# VIT_04s0044g00710 (UTP--glucose-1-phosphate uridylyltransferase), Vitis vinifera [F6I0H8]

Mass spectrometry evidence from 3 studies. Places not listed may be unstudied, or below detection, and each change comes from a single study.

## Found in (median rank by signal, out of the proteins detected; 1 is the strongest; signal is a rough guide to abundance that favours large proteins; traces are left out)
  berry skin; rank 9 of 1000 (1 study)
  berry skin (Vitis vinifera with Vitis berlandieri with Vitis riparia); rank 9 of 1000 (1 study)
  berry skin (Vitis vinifera with Vitis labrusca); rank 14 of 820 (1 study)
  berry mesocarp; rank 30 of 1400 (1 study)
  leaf petiole (Vitis vinifera with Grapevine red blotch virus); rank 93 of 4000 (1 study)
  leaf (Vitis vinifera with Grapevine red blotch virus); rank 89 of 3000 (1 study)
  leaf; rank 94 of 2900 (1 study)
  leaf petiole; rank 120 of 3900 (1 study)
  young leaf (Vitis vinifera with Grapevine red blotch virus); rank 110 of 2400 (1 study)
  young leaf; rank 110 of 2400 (1 study)